## Rat colonic epithelial cells after ten days on a bile acid-supplemented diet versus control diet (rows 1–219 of 657)

Male Wistar Munich rats were fed either a control diet or one mixed with 1% (w/w) bile acids for ten days, a model of the bile acid malabsorption that underlies bile acid diarrhoea. Colonic epithelial cells were then released from the mucosa by calcium chelation and their proteins were compared between the two diets. In the colon, excess bile acids act on epithelial cells partly through the nuclear receptor FXR and can alter water and electrolyte transport.

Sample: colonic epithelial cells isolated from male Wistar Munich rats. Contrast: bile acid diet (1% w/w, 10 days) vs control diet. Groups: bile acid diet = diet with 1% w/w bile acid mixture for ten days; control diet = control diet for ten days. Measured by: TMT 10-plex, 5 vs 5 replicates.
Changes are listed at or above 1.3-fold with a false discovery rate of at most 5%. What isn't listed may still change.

Of 6506 proteins tested, 291 were higher and 366 lower in “bile acid diet” than in “control diet”.

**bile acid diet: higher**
D3ZZ08 (Uncharacterized protein): 3.2×; M0RD98 (Uncharacterized protein): 2.5×; Pla2g2a [P14423]: 2×; Scd2 [M0RDU8]: 2×; Q64598 (Histone H2A type 1-F): 1.9×; Hmgcr [P51639]: 1.9×; Slc51b [D3ZYJ2]: 1.8×; Pde9a [Q8QZV1]: 1.8×; LOC691828 [M0RA79]: 1.8×; Hmox1 [P06762]: 1.7×; Nolc1 [P41777]: 1.7×; Dnajc15 [D3ZCM4]: 1.7×.
Msmo1 [O35532]: 1.7×; Clca4 [Q6VPP3]: 1.7×; Nek6 [B1H218]: 1.7×; Cerk [D3Z9Y3]: 1.6×; Cyp51a1 [Q64654]: 1.6×; Rrp1 [Q5M9F3]: 1.6×; LOC366772 [Q5VLR6]: 1.6×; Zg16 [Q8CJD3]: 1.6×; Rpl30l1 [M0RD99]: 1.6×; F1LVL9 (Scavenger receptor cysteine-rich domain-containing protein DMBT1): 1.6×; Lbr [A0A0G2JU83]: 1.6×; Scd1 [P07308]: 1.6×.
Nab1 [Q62722]: 1.6×; Ms4a18 [D3ZUX6]: 1.6×; Uhrf1 [A0A0G2JT07]: 1.6×; Creld2 [Q4G063]: 1.6×; Fabp5 [P55053]: 1.6×; Hsd17b12 [Q6P7R8]: 1.6×; Traf3ip2 [Q498R8]: 1.6×; Sqle [P52020]: 1.5×; Plscr1 [Q5U351]: 1.5×; Rnf219 [D3ZAB6]: 1.5×; LOC679149 [Q4QR68]: 1.5×; Fdft1 [Q02769]: 1.5×.
Dmbt1 [Q8CIZ5]: 1.5×; Dpep1 [P31430]: 1.5×; Ddx21 [Q3B8Q1]: 1.5×; Fermt2 [A0A0G2JWC7]: 1.5×; Fmo5 [Q8K4C0]: 1.5×; F2 [G3V843]: 1.5×; Pbk [A1L1J7]: 1.5×; Utp14a [D3ZZY2]: 1.5×; C3 [M0RBF1]: 1.5×; Top2a [A0A0G2JWP8]: 1.5×; Slc7a5 [Q63016]: 1.5×; Rbpj [M0R7Q3]: 1.5×.
Pex13 [D4A2Y9]: 1.5×; Tfrc [Q99376]: 1.5×; Fn1 [A0A096P6L8]: 1.5×; Tmem97 [Q5U3Y7]: 1.5×; Racgap1 [B2GV02]: 1.5×; Atf1 [Q3KR79]: 1.5×; Mthfd2 [D4A1Y5]: 1.5×; Imp4 [Q6TXI2]: 1.5×; Arl6ip1 [Q7TMZ5]: 1.5×; Utp3 [Q6AXX4]: 1.5×; Suv39h1l1 [B1H256]: 1.5×; Phlda2 [F1LME7]: 1.5×.
Ddx31 [B1H297]: 1.5×; Rrp7a [D4AE65]: 1.5×; Ambp [Q64240]: 1.5×; Pum3 [Q562C7]: 1.5×; Pomk [Q4V8A9]: 1.5×; Fundc2 [D3ZAQ0]: 1.5×; Slc4a4 [A0A0H2UHB7]: 1.5×; Fgg [P02680]: 1.5×; Esf1 [Q76MT4]: 1.5×; Ftsj3 [Q5RJT2]: 1.5×; Abcg2 [Q80W57]: 1.5×; Surf6 [Q5BJZ4]: 1.5×.
Selenok [P59798]: 1.5×; Kif4a [E9PSJ3]: 1.5×; Elovl5 [Q920L7]: 1.5×; Cnpy3 [G3V828]: 1.5×; Bche [Q9JKC1]: 1.5×; Mybbp1a [O35821]: 1.5×; Pno1 [R9PXS8]: 1.5×; Lss [A0A0G2JVC8]: 1.4×; Ncaph [D4A8M7]: 1.4×; Setx [D4AEB3]: 1.4×; Mki67 [D4A0Y6]: 1.4×; Pdia6 [A0A0G2JSZ5]: 1.4×.
Mak16 [Q5EB56]: 1.4×; Smc4 [F1MAD9]: 1.4×; Dhcr7 [Q9Z2Z8]: 1.4×; Dnttip2 [D3ZHM7]: 1.4×; ratASCT1 [A0A0F7R5I4]: 1.4×; Pdcd11 [D3ZNI3]: 1.4×; Canx [P35565]: 1.4×; Mrto4 [B5DF25]: 1.4×; Lin54 [Q641Z1]: 1.4×; Mep1b [P28826]: 1.4×; Hspa2 [P14659]: 1.4×; Lsp1 [Q4QQV6]: 1.4×.
Fosl2 [P51145]: 1.4×; Ccdc167 [D3ZGM5]: 1.4×; Mbtd1 [M0R9N9]: 1.4×; Cbx5 [B2RYU7]: 1.4×; Tgoln2 [Q63575]: 1.4×; ENSRNOG00000070810 [D3ZMS7]: 1.4×; Ripk3 [Q9Z2P5]: 1.4×; Mad2l1 [D4ACM2]: 1.4×; Cgnl1 [D4A3V5]: 1.4×; Cers2 [G3V8V4]: 1.4×; Nsdhl [Q5PPL3]: 1.4×; Itih3 [D3ZBS2]: 1.4×.
Hpdl [Q5XIH9]: 1.4×.

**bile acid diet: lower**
Mt2A [B6ID08]: 3.7×; S100g [P02634]: 3.2×; Tppp3 [Q5PPN5]: 2.9×; Aldh1a1 [P51647]: 2.5×; Ces1c [D3ZGK7]: 2.4×; Hmgcs2 [P22791]: 2.4×; Akr1c15 [D3ZF77]: 2.3×; Ces1d [P16303]: 2.3×; Sfxn3 [Q9JHY2]: 2.3×; S100a1 [P35467]: 2.3×; Mptx1 [Q6TA48]: 2.2×; Tppp [D3ZQL7]: 2.1×; AABR07071101.1 [D3ZQT0]: 2.1×; Itln1 [Q499T8]: 2.1×; Ca2 [P27139]: 2×; Ces1e [Q63108]: 2×; Scpep1 [Q920A6]: 2×; Anxa3 [P14669]: 2×.
Mapre3 [Q5XIT1]: 1.9×; Fhl1 [Q6P792]: 1.9×; Klk1b3 [A0A0G2JSQ7]: 1.9×; Creg1 [B2GUX7]: 1.9×; Clca1 [A0A0G2JWX9]: 1.8×; Slc36a1 [Q924A5]: 1.8×; Gstm7 [P08009]: 1.8×; Rhoc [B2RYP0]: 1.8×; S100a6 [P05964]: 1.8×; Siae [A0A0A0MY22]: 1.8×; Rpe [A0A0G2JW38]: 1.8×; Q5U2Q3 (Ester hydrolase C11orf54 homolog): 1.8×; Arf3 [A0A0G2K9H8]: 1.8×; S100a13 [D3ZTB5]: 1.7×; Eno3 [P15429]: 1.7×; Tff3 [A0A0G2JSY6]: 1.7×; Ddah1 [O08557]: 1.7×; Atp12a [G3V8S4]: 1.7×.
Dio1 [P24389]: 1.7×; Ctss [D3ZZR3]: 1.7×; Dpyd [M0R7J2]: 1.7×; Scin [Q7TQ08]: 1.7×; Adh1 [P06757]: 1.7×; Lhpp [Q5I0D5]: 1.7×; Galm [Q66HG4]: 1.7×; Kyat1 [G3V827]: 1.7×; Fth1 [Q66HI5]: 1.7×; Dpp7 [Q9EPB1]: 1.7×; Klk1c6 [A0A0G2K797]: 1.6×; Idh1 [P41562]: 1.6×; Ndrg2 [A0A0G2JSV0]: 1.6×; LOC291543 [F1LUV3]: 1.6×; Gsta1 [P00502]: 1.6×; Ctsh [A0A0G2K8H6]: 1.6×; Pklr [P12928]: 1.6×; Prdx6 [O35244]: 1.6×.
Crip1 [P63255]: 1.6×; Adh5 [P12711]: 1.6×; Slco2b1 [Q9JHI3]: 1.6×; Pbld [Q68G31]: 1.6×; Gla [D3ZJF9]: 1.6×; Ptgr1 [P97584]: 1.6×; Sod1 [P07632]: 1.6×; Pycard [G3V8L1]: 1.6×; Nit2 [Q497B0]: 1.6×; Gstm5 [Q9Z1B2]: 1.6×; Agmo [A0JPQ8]: 1.6×; Gda [Q9JKB7]: 1.6×; Slc37a2 [D3ZS16]: 1.6×; Prdx5 [A0A0G2JSS8]: 1.6×; Nans [B1WC26]: 1.6×; Ptms [B3DM95]: 1.6×; Lzic [Q5PQN7]: 1.6×; Hexb [Q6AXR4]: 1.6×.
Adk [A0A0G2JSL8]: 1.6×; Cyp2j4 [Q5BKA2]: 1.6×; Cryl1 [Q811X6]: 1.6×; Akr1b1 [P07943]: 1.6×; Pdlim1 [P52944]: 1.6×; Nat1 [P50297]: 1.6×; Fahd2a [B2RYW9]: 1.5×; Hpcal1 [P62749]: 1.5×; Sval1 [Q99N82]: 1.5×; Serpinb1a [Q4G075]: 1.5×; Psme1 [Q6P9V7]: 1.5×; Rnaset2 [D3ZCH6]: 1.5×; Cmah [A0A0G2JWT4]: 1.5×; Galns [Q32KJ6]: 1.5×; Glo1 [Q6P7Q4]: 1.5×; Npepl1 [D4A3E2]: 1.5×; Frrs1 [D4A8Z3]: 1.5×; Gdi1 [P50398]: 1.5×.
Glod5 [D3Z9B0]: 1.5×; Pnp [P85973]: 1.5×; Cyp2w1 [A0A0G2KAI3]: 1.5×; Cpq [Q6IRK9]: 1.5×; Msrb2 [Q4FZX5]: 1.5×; Cstb [P01041]: 1.5×; Akr7a2 [Q8CG45]: 1.5×; Selenbp1 [F1LRJ9]: 1.5×; Gstm2 [B6DYQ2]: 1.5×; Clic6 [A0A0G2JTB6]: 1.5×; Ugdh [G3V6C4]: 1.5×; Fbp1 [F1LRT1]: 1.5×; Khk [Q02974]: 1.5×; Gsdmc [P85967]: 1.5×; Glb1 [D3ZUM4]: 1.5×; Thap4 [Q642B6]: 1.5×; Manba [Q4FZV0]: 1.5×; Gab1 [C6JUQ2]: 1.5×.
Nutf2 [P61972]: 1.5×; Cpped1 [Q66H71]: 1.5×.

The basolateral bile acid exporter subunit Slc51b (OSTβ), a classic FXR target, rises with the bile acid diet, along with several cholesterol-synthesis enzymes (Hmgcr, Msmo1, Cyp51a1) and the fatty acid desaturases Scd1 and Scd2. Among the proteins that fall are calbindin-D9k (S100g), carbonic anhydrase 2, metallothionein, mitochondrial HMG-CoA synthase (Hmgcs2) and several carboxylesterases, proteins typical of mature colonocytes.